B-cell receptor-associated protein 29 (BCAP29), Bos taurus

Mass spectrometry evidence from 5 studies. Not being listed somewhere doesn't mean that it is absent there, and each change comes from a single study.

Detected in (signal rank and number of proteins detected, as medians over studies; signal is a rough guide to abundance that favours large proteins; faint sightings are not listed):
  myoblasts | #1400 of 4800 (1 study)
  soft palate epithelial cells (Bos taurus with Foot-and-mouth disease virus) | #1100 of 2400 (1 study)
  sperm | #1500 of 2500 (1 study)
  testis | #2300 of 4400 (1 study)
  kidney | #2600 of 5200 (1 study)

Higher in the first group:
  primary bovine myoblast lines derived from skeletal muscle and expanded in culture | conventional differentiation medium vs undifferentiated myoblasts in myoblast medium | 1.5-fold (n=2)